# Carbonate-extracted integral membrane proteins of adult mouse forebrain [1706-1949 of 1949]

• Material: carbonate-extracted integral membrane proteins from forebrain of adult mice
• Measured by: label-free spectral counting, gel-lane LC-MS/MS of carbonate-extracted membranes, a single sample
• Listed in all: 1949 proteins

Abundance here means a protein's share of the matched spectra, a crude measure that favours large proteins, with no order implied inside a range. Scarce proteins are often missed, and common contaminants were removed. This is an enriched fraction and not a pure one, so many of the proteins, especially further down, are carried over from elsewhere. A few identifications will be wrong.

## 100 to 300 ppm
• Grk2, Beta-adrenergic receptor kinase 1
• Kctd12, BTB/POZ domain-containing protein KCTD12
• P2rx7, P2X purinoceptor 7
• Park7, Parkinson disease protein 7 homolog
• Psmc4, 26S proteasome regulatory subunit 6B
• Rer1, Protein RER1

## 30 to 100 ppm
• 2310061I04Rik, Uncharacterized protein
• Abca3, Phospholipid-transporting ATPase ABCA3
• Abcc9, ATP-binding cassette sub-family C member 9
• Abi1, Abl interactor 1
• Abi2, Abl interactor 2
• Acadm, Medium-chain specific acyl-CoA dehydrogenase, mitochondrial
• Acot11, Acyl-coenzyme A thioesterase 11
• Acot13, Acyl-coenzyme A thioesterase 13
• Acta2, Actin, aortic smooth muscle
• Actr1b, Beta-centractin
• Actr3b, Actin-related protein 3B
• Adh5, Alcohol dehydrogenase class-3
• Ahsa1, Activator of 90 kDa heat shock protein ATPase homolog 1
• Akr1a1, Aldo-keto reductase family 1 member A1
• Akr1b10, aldose reductase
• Aldh9a1, 4-trimethylaminobutyraldehyde dehydrogenase
• Alg10b, Dol-P-Glc:Glc(2)Man(9)GlcNAc(2)-PP-Dol alpha-1,2-glucosyltransferase
• Ano10, Anoctamin-10
• Ano8, Anoctamin-8
• Ap1g1, AP-1 complex subunit gamma-1
• Ap3m1, AP-3 complex subunit mu-1
• Armc1, Armadillo repeat-containing protein 1
• Arpc4, Actin-related protein 2/3 complex subunit 4
• Asphd2, Aspartate beta-hydroxylase domain-containing protein 2
• Atp5f1e, ATP synthase F(1) complex subunit epsilon, mitochondrial
• Atp6v0a2, V-type proton ATPase 116 kDa subunit a 2
• Bace1, Beta-secretase 1
• Bnip1, Vesicle transport protein SEC20
• Bpnt1, 3'(2'),5'-bisphosphate nucleotidase 1
• Camk1d, Calcium/calmodulin-dependent protein kinase type 1D
• Camsap3, Calmodulin-regulated spectrin-associated protein 3
• Cdk17, Cyclin-dependent kinase 17
• Cers1, Ceramide synthase 1
• Chmp2a, Charged multivesicular body protein 2a
• Cisd2, CDGSH iron-sulfur domain-containing protein 2
• Cisd3, CDGSH iron-sulfur domain-containing protein 3, mitochondrial
• Clcn4, H(+)/Cl(-) exchange transporter 4
• Clcn7, H(+)/Cl(-) exchange transporter 7
• Clic4, Chloride intracellular channel protein 4
• Clstn3, Calsyntenin-3
• Cntn3, Contactin-3
• Cops3, COP9 signalosome complex subunit 3
• Cox15, Heme A synthase COX15
• Cox7a2l, Cytochrome c oxidase subunit 7A2-like, mitochondrial
• Crat, Carnitine O-acetyltransferase
• Cse1l, Exportin-2
• Csnk2a1, Casein kinase II subunit alpha
• Ctsd, Cathepsin D
• Cttn, Src substrate cortactin
• Cystm1, Cysteine-rich and transmembrane domain-containing protein 1
• Daglb, Diacylglycerol lipase-beta
• Dclk2, Serine/threonine-protein kinase DCLK2
• Dctn4, Dynactin subunit 4
• Decr1, 2,4-dienoyl-CoA reductase [(3E)-enoyl-CoA-producing], mitochondrial
• Dnpep, Aspartyl aminopeptidase
• Dock3, Dedicator of cytokinesis protein 3
• Dstn, Destrin
• Eci1, Enoyl-CoA delta isomerase 1, mitochondrial
• Ecsit, Evolutionarily conserved signaling intermediate in Toll pathway, mitochondrial
• Efhd2, EF-hand domain-containing protein D2
• Elmod2, ELMO domain-containing protein 2
• Enah, Protein enabled homolog
• Entpd3, Ectonucleoside triphosphate diphosphohydrolase 3
• Epha5, Ephrin type-A receptor 5
• Ephb3, Ephrin type-B receptor 3
• Eps15l1, Epidermal growth factor receptor substrate 15-like 1
• Erbin, Erbin
• Ergic3, Endoplasmic reticulum-Golgi intermediate compartment protein 3
• Ermn, Ermin
• Erp44, Endoplasmic reticulum resident protein 44
• Exoc2, Exocyst complex component 2
• Exoc7, Exocyst complex component 7
• Exoc8, Exocyst complex component 8
• Fam136a, Protein FAM136A
• Fam20b, Glycosaminoglycan xylosylkinase
• Fhl1, Four and a half LIM domains protein 1
• Flrt1, Leucine-rich repeat transmembrane protein FLRT1
• Frs3, Fibroblast growth factor receptor substrate 3
• Gaa, Lysosomal alpha-glucosidase
• Gabra4, Gamma-aminobutyric acid receptor subunit alpha-4
• Gabra5, Gamma-aminobutyric acid receptor subunit alpha-5
• Gdpd5, Glycerophosphodiester phosphodiesterase domain-containing protein 5
• Gjb6, Gap junction beta-6 protein
• Gng13, Guanine nucleotide-binding protein G(I)/G(S)/G(O) subunit gamma-13
• GOLGA7B, Golgin subfamily A member 7B
• Golgb1, Golgb1 protein
• Gosr2, Golgi SNAP receptor complex member 2
• Gpx1, Glutathione peroxidase 1
• Grpel1, GrpE protein homolog 1, mitochondrial
• Hadh, Hydroxyacyl-coenzyme A dehydrogenase, mitochondrial
• Hax1, HCLS1-associated protein X-1
• Hdhd2, Haloacid dehalogenase-like hydrolase domain-containing protein 2
• Hhatl, Protein-cysteine N-palmitoyltransferase HHAT-like protein
• Hpcal4, Hippocalcin-like protein 4
• Hprt1, Hypoxanthine-guanine phosphoribosyltransferase
• Htt, Huntingtin
• Hycc2, Hyccin 2
• Igf2r, Cation-independent mannose-6-phosphate receptor
• Insr, Insulin receptor
• Ist1, IST1 homolog
• Jak1, Tyrosine-protein kinase JAK1
• Jph1, Junctophilin-1
• Kcna3, Potassium voltage-gated channel subfamily A member 3
• Kcnab1, Voltage-gated potassium channel subunit beta-1
• Kcnc2, Voltage-gated potassium channel KCNC2
• Kcnip2, A-type potassium channel modulatory protein KCNIP2
• Kcnn2, Small conductance calcium-activated potassium channel protein 2
• Kcnq5, Potassium voltage-gated channel subfamily KQT member 5
• Kctd8, BTB/POZ domain-containing protein KCTD8
• Kgd4, Alpha-ketoglutarate dehydrogenase component 4
• L2hgdh, L-2-hydroxyglutarate dehydrogenase, mitochondrial
• Lamp5, Lysosome-associated membrane glycoprotein 5
• Lamtor3, Ragulator complex protein LAMTOR3
• Lclat1, Lysocardiolipin acyltransferase 1
• Lman1, Protein ERGIC-53
• Lmf2, Lipase maturation factor 2
• Lpar1, Lysophosphatidic acid receptor 1
• Lrfn3, Leucine-rich repeat and fibronectin type-III domain-containing protein 3
• Lrfn5, Leucine-rich repeat and fibronectin type-III domain-containing protein 5
• Lxn, Latexin
• Maco1, Macoilin
• Maip1, m-AAA protease-interacting protein 1, mitochondrial
• Map1lc3b, Microtubule-associated protein 1 light chain 3 beta
• Mctp1, Multiple C2 and transmembrane domain-containing protein 1
• Mfn1, Mitofusin-1
• Mfsd4a, Major facilitator superfamily domain-containing protein 4A
• Mical3, [F-actin]-monooxygenase MICAL3
• Mmut, Methylmalonyl-CoA mutase, mitochondrial
• Mrps22, Small ribosomal subunit protein mS22
• Mrps34, Small ribosomal subunit protein mS34
• Mtmr1, Phosphatidylinositol-3-phosphate phosphatase MTMR1
• Myl6, Myosin light polypeptide 6
• Nat8l, N-acetylaspartate synthetase
• Ncald, Neurocalcin-delta
• Ndufa1, NADH dehydrogenase [ubiquinone] 1 alpha subcomplex subunit 1
• Ndufaf4, NADH dehydrogenase [ubiquinone] 1 alpha subcomplex assembly factor 4
• Necab2, N-terminal EF-hand calcium-binding protein 2
• Necap1, Adaptin ear-binding coat-associated protein 1
• Nf1, Neurofibromin
• Nipsnap3b, Protein NipSnap homolog 3B
• Nsg2, Neuronal vesicle trafficking-associated protein 2
• Nubpl, Iron-sulfur cluster transfer protein NUBPL
• Numbl, Numb-like protein
• Ogt, UDP-N-acetylglucosamine--peptide N-acetylglucosaminyltransferase 110 kDa subunit
• Pam, Peptidyl-glycine alpha-amidating monooxygenase
• Parl, Presenilin-associated rhomboid-like protein, mitochondrial
• Pcbp2, Poly(rC)-binding protein 2
• Pde1a, Dual specificity calcium/calmodulin-dependent 3',5'-cyclic nucleotide phosphodiesterase 1A
• Pde4b, Phosphodiesterase
• Pex5l, PEX5-related protein
• Pigu, GPI-anchor transamidase component PIGU
• Pip4k2b, Phosphatidylinositol 5-phosphate 4-kinase type-2 beta
• Pip4p2, Type 2 phosphatidylinositol 4,5-bisphosphate 4-phosphatase
• Plpp1, Phospholipid phosphatase 1
• Plscr3, Phospholipid scramblase 3
• Pnpla8, Calcium-independent phospholipase A2-gamma
• Porcn, Protein-serine O-palmitoleoyltransferase porcupine
• Prkg2, cGMP-dependent protein kinase 2
• Psma7, Proteasome subunit alpha type-7
• Psmc5, 26S proteasome regulatory subunit 8
• Psmd11, 26S proteasome non-ATPase regulatory subunit 11
• Psmd3, 26S proteasome non-ATPase regulatory subunit 3
• Ptpn1, Tyrosine-protein phosphatase non-receptor type 1
• Ptprt, Receptor-type tyrosine-protein phosphatase T
• Rab3gap2, Rab3 GTPase-activating protein non-catalytic subunit
• Rac3, Ras-related C3 botulinum toxin substrate 3
• Rack1, Small ribosomal subunit protein RACK1
• Rdh13, Retinol dehydrogenase 13
• Retreg2, Reticulophagy regulator 2
• Rftn1, Raftlin
• Rpl18a, Large ribosomal subunit protein eL20
• Rpl26, Large ribosomal subunit protein uL24
• Rpl32, Large ribosomal subunit protein eL32
• Rpl35a, Large ribosomal subunit protein eL33
• Rpl5, Large ribosomal subunit protein uL18
• Rpl9, Large ribosomal subunit protein uL6
• Rplp0, Large ribosomal subunit protein uL10
• Rps15a, Small ribosomal subunit protein uS8
• Rps16, Small ribosomal subunit protein uS9
• Rps25, Small ribosomal subunit protein eS25
• Ryr2, Ryanodine receptor 2
• S1pr5, Sphingosine 1-phosphate receptor 5
• Scai, Protein SCAI
• Sco1, Protein SCO1 homolog, mitochondrial
• Sec61b, Protein transport protein Sec61 subunit beta
• Serinc1, Serine incorporator 1
• Shisa9, Protein shisa-9
• Sigmar1, Sigma non-opioid intracellular receptor 1
• Slc16a7, Monocarboxylate transporter 2
• Slc18a2, Synaptic vesicular amine transporter
• Slc25a19, Mitochondrial thiamine pyrophosphate carrier
• Slc25a32, Solute carrier family 25 member 32
• Slc35f1, Solute carrier family 35 member F1
• Slc7a2, Cationic amino acid transporter 2
• Slc8a3, Sodium/calcium exchanger 3
• Slitrk1, SLIT and NTRK-like protein 1
• Smap1, Stromal membrane-associated protein 1
• Snap23, Synaptosomal-associated protein 23
• Sparcl1, SPARC-like protein 1
• Specc1, Cytospin-B
• Srpra, Signal recognition particle receptor subunit alpha
• Srprb, Signal recognition particle receptor subunit beta
• Stmn2, Stathmin-2
• Stom, Stomatin
• Surf1, Surfeit locus protein 1
• Surf4, Surfeit locus protein 4
• Tagln3, Transgelin-3
• Taldo1, Transaldolase
• Tf, Serotransferrin
• Tgoln1, Trans-Golgi network integral membrane protein 1
• Timm22, Mitochondrial import inner membrane translocase subunit Tim22
• Tmcc1, Transmembrane and coiled-coil domains protein 1
• Tmcc2, Transmembrane and coiled-coil domains protein 2
• Tmco1, Calcium load-activated calcium channel
• Tmeff2, Tomoregulin-2
• Tmem143, Transmembrane protein 143
• Tmem177, Transmembrane protein 177
• Tmem256, Transmembrane protein 256
• Tmem35a, Novel acetylcholine receptor chaperone
• Tmem87a, Transmembrane protein 87A
• Tmem9b, Transmembrane protein 9B
• Tmod2, Tropomodulin-2
• Tmt1a, UbiE1
• Tomm5, Mitochondrial import receptor subunit TOM5 homolog
• Tpp1, Tripeptidyl-peptidase 1
• Tppp3, Tubulin polymerization-promoting protein family member 3
• Trhde, Thyrotropin-releasing hormone-degrading ectoenzyme
• Tsg101, Tumor susceptibility gene 101 protein
• Ttc7b, Tetratricopeptide repeat protein 7B
• Tuba8, Tubulin alpha-8 chain
• Ubtd2, Ubiquitin domain-containing protein 2
• Uqcc1, Ubiquinol-cytochrome c reductase complex assembly factor 1
• Uqcr10, Cytochrome b-c1 complex subunit 9
• Usp30, Ubiquitin carboxyl-terminal hydrolase 30
• Vamp4, Vesicle-associated membrane protein 4
• Vgf, Neurosecretory protein VGF
• Vkorc1l1, Vitamin K epoxide reductase complex subunit 1-like protein 1
• Vps4a, Vacuolar protein sorting-associated protein 4A